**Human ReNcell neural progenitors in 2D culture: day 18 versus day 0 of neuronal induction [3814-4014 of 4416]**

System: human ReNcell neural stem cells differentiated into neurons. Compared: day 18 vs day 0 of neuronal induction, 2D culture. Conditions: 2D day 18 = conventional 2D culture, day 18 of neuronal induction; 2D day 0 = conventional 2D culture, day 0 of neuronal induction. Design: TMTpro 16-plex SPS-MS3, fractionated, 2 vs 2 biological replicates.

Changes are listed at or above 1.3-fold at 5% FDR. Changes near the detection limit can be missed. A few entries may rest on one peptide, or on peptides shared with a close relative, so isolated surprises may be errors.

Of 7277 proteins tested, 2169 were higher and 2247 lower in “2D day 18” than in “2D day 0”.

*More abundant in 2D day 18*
Symbol,Protein name,Fold,Same direction in
IFT46,Intraflagellar transport protein 46 homolog,1.4-fold,2/2
TSG101,Tumor susceptibility gene 101 protein,1.4-fold,2/2
ZFP36L2,mRNA decay activator protein ZFP36L2,1.4-fold,2/2
ERBIN,Erbin,1.4-fold,2/2
CMTR2,Cap-specific mRNA (nucleoside-2'-O-)-methyltransferase 2,1.4-fold,2/2
GPR158,Metabotropic glycine receptor,1.4-fold,2/2
ANKMY2,Ankyrin repeat and MYND domain-containing protein 2,1.4-fold,2/2
LRRC47,Leucine-rich repeat-containing protein 47,1.4-fold,2/2
PRKAR2B,cAMP-dependent protein kinase type II-beta regulatory subunit,1.4-fold,2/2
LTA4H,Leukotriene A-4 hydrolase,1.4-fold,2/2
ACSF3,"Malonate--CoA ligase ACSF3, mitochondrial",1.4-fold,2/2
NBAS,NBAS subunit of NRZ tethering complex,1.4-fold,2/2
ATRN,Attractin,1.4-fold,2/2
CHMP6,Charged multivesicular body protein 6,1.4-fold,2/2
PCCA,"Propionyl-CoA carboxylase alpha chain, mitochondrial",1.4-fold,2/2
LZTR1,Leucine-zipper-like transcriptional regulator 1,1.4-fold,2/2
PEX26,Peroxisome assembly protein 26,1.4-fold,2/2
DLL3,Delta-like protein 3,1.4-fold,2/2
DIPK1C,Divergent protein kinase domain 1C,1.4-fold,2/2
APC,Adenomatous polyposis coli protein,1.4-fold,2/2
ISG15,Ubiquitin-like protein ISG15,1.4-fold,2/2
UBE2V1,Ubiquitin-conjugating enzyme E2 variant 1,1.4-fold,2/2
GPD1L,Glycerol-3-phosphate dehydrogenase 1-like protein,1.4-fold,2/2
RALBP1,RalA-binding protein 1,1.4-fold,2/2
TBC1D13,TBC1 domain family member 13,1.4-fold,2/2
LCA5,Lebercilin,1.4-fold,2/2
TMCO3,Transmembrane and coiled-coil domain-containing protein 3,1.4-fold,2/2
TTC28,Tetratricopeptide repeat protein 28,1.4-fold,2/2
PEX1,Peroxisomal ATPase PEX1,1.4-fold,2/2
MYO9A,Unconventional myosin-IXa,1.4-fold,2/2
DCTN4,Dynactin subunit 4,1.4-fold,2/2
MRPL11,Large ribosomal subunit protein uL11m,1.4-fold,2/2
CLCN7,H(+)/Cl(-) exchange transporter 7,1.4-fold,2/2
ACTR10,Actin-related protein 10,1.4-fold,2/2
GMIP,GEM-interacting protein,1.4-fold,2/2
MAST3,Microtubule-associated serine/threonine-protein kinase 3,1.4-fold,2/2
PLAT,Tissue-type plasminogen activator,1.4-fold,2/2
ELP5,Elongator complex protein 5,1.4-fold,2/2
SOX6,Transcription factor SOX-6,1.4-fold,2/2
MYEF2,Myelin expression factor 2,1.4-fold,2/2
IPO13,Importin-13,1.4-fold,2/2
ATP6V1A,V-type proton ATPase catalytic subunit A,1.4-fold,2/2
TSNAX,Translin-associated protein X,1.4-fold,2/2
LIN7A,Protein lin-7 homolog A,1.4-fold,2/2
DHCR7,7-dehydrocholesterol reductase,1.4-fold,2/2
TTC21B,Tetratricopeptide repeat protein 21B,1.4-fold,2/2
TOB2,Protein Tob2,1.4-fold,2/2
DLGAP4,Disks large-associated protein 4,1.4-fold,2/2
RNF13,E3 ubiquitin-protein ligase RNF13,1.4-fold,2/2
VAMP5,Vesicle-associated membrane protein 5,1.4-fold,2/2
PDHA1,"Pyruvate dehydrogenase E1 component subunit alpha, somatic form, mitochondrial",1.4-fold,2/2
SYT17,Synaptotagmin-17,1.4-fold,2/2
PEBP1,Phosphatidylethanolamine-binding protein 1,1.4-fold,2/2
SEC22B,Vesicle-trafficking protein SEC22b,1.4-fold,2/2
MTCH2,Mitochondrial carrier homolog 2,1.4-fold,2/2
GNAS,Guanine nucleotide-binding protein G(s) subunit alpha isoforms short,1.4-fold,2/2
TRAK1,Trafficking kinesin-binding protein 1,1.4-fold,2/2
CDC42EP1,Cdc42 effector protein 1,1.4-fold,2/2
UNC13B,Protein unc-13 homolog B,1.4-fold,2/2
ZNRF1,E3 ubiquitin-protein ligase ZNRF1,1.4-fold,2/2
CTPS2,CTP synthase 2,1.4-fold,2/2
PARVA,Alpha-parvin,1.4-fold,2/2
OSBP,Oxysterol-binding protein 1,1.4-fold,2/2
PHYH,"Phytanoyl-CoA dioxygenase, peroxisomal",1.4-fold,2/2
ATP5F1C,"ATP synthase F(1) complex subunit gamma, mitochondrial",1.4-fold,2/2
CHMP4B,Charged multivesicular body protein 4b,1.4-fold,2/2
APLP2,Amyloid beta precursor like protein 2,1.4-fold,2/2
ABRAXAS2,BRISC complex subunit Abraxas 2,1.4-fold,2/2
SPART,Spartin,1.4-fold,2/2
ALDH1L2,Mitochondrial 10-formyltetrahydrofolate dehydrogenase,1.4-fold,2/2
NUDT19,Acyl-coenzyme A diphosphatase NUDT19,1.4-fold,2/2
ARHGAP5,Rho GTPase-activating protein 5,1.4-fold,2/2
MXRA7,Matrix-remodeling-associated protein 7,1.4-fold,2/2
SUCLA2,"Succinate--CoA ligase [ADP-forming] subunit beta, mitochondrial",1.4-fold,2/2
ALDH1B1,"Aldehyde dehydrogenase X, mitochondrial",1.4-fold,2/2
PHB1,Prohibitin 1,1.4-fold,2/2
ATP6AP1,V-type proton ATPase subunit S1,1.4-fold,2/2
ARL6IP1,ADP-ribosylation factor-like protein 6-interacting protein 1,1.4-fold,2/2
TBK1,Serine/threonine-protein kinase TBK1,1.4-fold,2/2
FLRT3,Leucine-rich repeat transmembrane protein FLRT3,1.4-fold,2/2
MARK3,MAP/microtubule affinity-regulating kinase 3,1.4-fold,2/2
PRPSAP1,Phosphoribosyl pyrophosphate synthase-associated protein 1,1.4-fold,2/2
RAB12,Ras-related protein Rab-12,1.4-fold,2/2
RASA1,Ras GTPase-activating protein 1,1.4-fold,2/2
RAP1A,Ras-related protein Rap-1A,1.4-fold,2/2
RNF185,E3 ubiquitin-protein ligase RNF185,1.4-fold,2/2
HINT2,Adenosine 5'-monophosphoramidase HINT2,1.4-fold,2/2
ARPC2,Actin-related protein 2/3 complex subunit 2,1.4-fold,2/2
SCFD1,Sec1 family domain-containing protein 1,1.4-fold,2/2
VPS13C,Intermembrane lipid transfer protein VPS13C,1.4-fold,2/2
CFL1,Cofilin-1,1.4-fold,2/2
LRCH4,Leucine-rich repeat and calponin homology domain-containing protein 4,1.4-fold,2/2
MAGED2,Melanoma-associated antigen D2,1.4-fold,2/2
TSC22D2,TSC22 domain family protein 2,1.4-fold,2/2
CKAP4,Cytoskeleton-associated protein 4,1.4-fold,2/2
PXK,PX domain-containing protein kinase-like protein,1.4-fold,2/2
CCDC92,Coiled-coil domain-containing protein 92,1.4-fold,2/2
RAB14,Ras-related protein Rab-14,1.4-fold,2/2
PPA2,"Inorganic pyrophosphatase 2, mitochondrial",1.4-fold,2/2
MVK,Mevalonate kinase,1.4-fold,2/2
DCTN2,Dynactin subunit 2,1.4-fold,2/2

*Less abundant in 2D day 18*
Gene name,Protein name,Fold,Same direction in
NUP62,Nuclear pore glycoprotein p62,1.4-fold,2/2
NSUN4,5-cytosine rRNA methyltransferase NSUN4,1.4-fold,2/2
MRPS33,Small ribosomal subunit protein mS33,1.4-fold,2/2
NEDD4,E3 ubiquitin-protein ligase NEDD4,1.4-fold,2/2
SLIRP,"SRA stem-loop-interacting RNA-binding protein, mitochondrial",1.4-fold,2/2
SUB1,Activated RNA polymerase II transcriptional coactivator p15,1.4-fold,2/2
RPS25,Small ribosomal subunit protein eS25,1.4-fold,2/2
MRPS10,Small ribosomal subunit protein uS10m,1.4-fold,2/2
MRPS7,Small ribosomal subunit protein uS7m,1.4-fold,2/2
SAP18,Histone deacetylase complex subunit SAP18,1.4-fold,2/2
GARS1,Glycine--tRNA ligase,1.4-fold,2/2
SH3RF2,E3 ubiquitin-protein ligase SH3RF2,1.4-fold,2/2
RPS19BP1,Active regulator of SIRT1,1.4-fold,2/2
STAG1,Cohesin subunit SA-1,1.4-fold,2/2
CEP135,Centrosomal protein of 135 kDa,1.4-fold,2/2
B4GALT1,"Beta-1,4-galactosyltransferase 1",1.4-fold,2/2
RBMS2,"RNA-binding motif, single-stranded-interacting protein 2",1.4-fold,2/2
PET100,"Protein PET100 homolog, mitochondrial",1.4-fold,2/2
STMN1,Stathmin,1.4-fold,2/2
AVEN,Cell death regulator Aven,1.4-fold,2/2
CABIN1,Calcineurin-binding protein cabin-1,1.4-fold,2/2
ABCE1,ATP-binding cassette sub-family E member 1,1.4-fold,2/2
XRCC6,X-ray repair cross-complementing protein 6,1.4-fold,2/2
MED4,Mediator of RNA polymerase II transcription subunit 4,1.4-fold,2/2
PRKRIP1,PRKR-interacting protein 1,1.4-fold,2/2
PPT2,Lysosomal thioesterase PPT2,1.4-fold,2/2
SRSF7,Serine/arginine-rich splicing factor 7,1.4-fold,2/2
ZBTB12,Zinc finger and BTB domain-containing protein 12,1.4-fold,2/2
MSANTD2,Myb/SANT-like DNA-binding domain-containing protein 2,1.4-fold,2/2
MRPS9,Small ribosomal subunit protein uS9m,1.4-fold,2/2
HNRNPL,Heterogeneous nuclear ribonucleoprotein L,1.4-fold,2/2
PSMG1,Proteasome assembly chaperone 1,1.4-fold,2/2
PUS3,tRNA pseudouridine(38/39) synthase,1.4-fold,2/2
CD2BP2,CD2 antigen cytoplasmic tail-binding protein 2,1.4-fold,2/2
CSNK1G2,Casein kinase I isoform gamma-2,1.4-fold,2/2
GID8,Glucose-induced degradation protein 8 homolog,1.4-fold,2/2
ODF2,Outer dense fiber protein 2,1.4-fold,2/2
ANKRD11,Ankyrin repeat domain-containing protein 11,1.4-fold,2/2
FBXO7,F-box only protein 7,1.4-fold,2/2
RPS3A,Small ribosomal subunit protein eS1,1.4-fold,2/2
RPL9,Large ribosomal subunit protein uL6,1.4-fold,2/2
ANAPC5,Anaphase-promoting complex subunit 5,1.4-fold,2/2
HMCES,Abasic site processing protein HMCES,1.4-fold,2/2
TUBGCP5,Gamma-tubulin complex component 5,1.4-fold,2/2
HAUS2,HAUS augmin-like complex subunit 2,1.4-fold,2/2
SRSF3,Serine/arginine-rich splicing factor 3,1.4-fold,2/2
DBR1,Lariat debranching enzyme,1.4-fold,2/2
GPBP1L1,Vasculin-like protein 1,1.4-fold,2/2
NUDT21,Cleavage and polyadenylation specificity factor subunit 5,1.4-fold,2/2
DHX36,ATP-dependent DNA/RNA helicase DHX36,1.4-fold,2/2
FBL,rRNA 2'-O-methyltransferase fibrillarin,1.4-fold,2/2
PPP1R8,Nuclear inhibitor of protein phosphatase 1,1.4-fold,2/2
STXBP4,Syntaxin-binding protein 4,1.4-fold,2/2
CRNKL1,Crooked neck-like protein 1,1.4-fold,2/2
SIK3,Serine/threonine-protein kinase SIK3,1.4-fold,2/2
UCHL3,Ubiquitin carboxyl-terminal hydrolase isozyme L3,1.4-fold,2/2
RPL38,Large ribosomal subunit protein eL38,1.4-fold,2/2
ZNF451,E3 SUMO-protein ligase ZNF451,1.4-fold,2/2
PRR12,Proline-rich protein 12,1.4-fold,2/2
SHTN1,Shootin-1,1.4-fold,2/2
ZMAT5,Zinc finger matrin-type protein 5,1.4-fold,2/2
PLCH1,"1-phosphatidylinositol 4,5-bisphosphate phosphodiesterase eta-1",1.4-fold,2/2
EIF4G2,Eukaryotic translation initiation factor 4 gamma 2,1.4-fold,2/2
POLR2B,DNA-directed RNA polymerase II subunit RPB2,1.4-fold,2/2
NOL9,Polynucleotide 5'-hydroxyl-kinase NOL9,1.4-fold,2/2
ATXN10,Ataxin-10,1.4-fold,2/2
TRUB2,"Pseudouridylate synthase TRUB2, mitochondrial",1.4-fold,2/2
CTDP1,RNA polymerase II subunit A C-terminal domain phosphatase,1.4-fold,2/2
TRIP12,E3 ubiquitin-protein ligase TRIP12,1.4-fold,2/2
YTHDF3,YTH domain-containing family protein 3,1.4-fold,2/2
HNRNPR,Heterogeneous nuclear ribonucleoprotein R,1.4-fold,2/2
TMEM87A,Transmembrane protein 87A,1.4-fold,2/2
STK24,Serine/threonine-protein kinase 24,1.4-fold,2/2
PPP4R3A,Serine/threonine-protein phosphatase 4 regulatory subunit 3A,1.4-fold,2/2
PARVB,Beta-parvin,1.4-fold,2/2
MRPS5,Small ribosomal subunit protein uS5m,1.4-fold,2/2
ABITRAM,Protein Abitram,1.4-fold,2/2
PDS5B,Sister chromatid cohesion protein PDS5 homolog B,1.4-fold,2/2
COPS3,COP9 signalosome complex subunit 3,1.4-fold,2/2
FAM168A,Protein FAM168A,1.4-fold,2/2
SEC23IP,SEC23-interacting protein,1.4-fold,2/2
RFXANK,DNA-binding protein RFXANK,1.4-fold,2/2
GATB,"Glutamyl-tRNA(Gln) amidotransferase subunit B, mitochondrial",1.4-fold,2/2
MED12,Mediator of RNA polymerase II transcription subunit 12,1.4-fold,2/2
TCEAL4,Transcription elongation factor A protein-like 4,1.4-fold,2/2
MTAP,S-methyl-5'-thioadenosine phosphorylase,1.4-fold,2/2
NMRAL1,NmrA-like family domain-containing protein 1,1.4-fold,2/2
RING1,E3 ubiquitin-protein ligase RING1,1.4-fold,2/2
CCNDBP1,Cyclin-D1-binding protein 1,1.4-fold,2/2
MRPL36,Large ribosomal subunit protein bL36m,1.4-fold,2/2
DDX28,Probable ATP-dependent RNA helicase DDX28,1.4-fold,2/2
PCBP3,Poly(rC)-binding protein 3,1.4-fold,2/2
PWP1,Periodic tryptophan protein 1 homolog,1.4-fold,2/2
ZMYM4,Zinc finger MYM-type protein 4,1.4-fold,2/2
ADSL,Adenylosuccinate lyase,1.4-fold,2/2
HDGF,Hepatoma-derived growth factor,1.4-fold,2/2
RSF1,Remodeling and spacing factor 1,1.4-fold,2/2
TAF3,Transcription initiation factor TFIID subunit 3,1.4-fold,2/2
RPL35A,Large ribosomal subunit protein eL33,1.4-fold,2/2
NCBP2,Nuclear cap-binding protein subunit 2,1.4-fold,2/2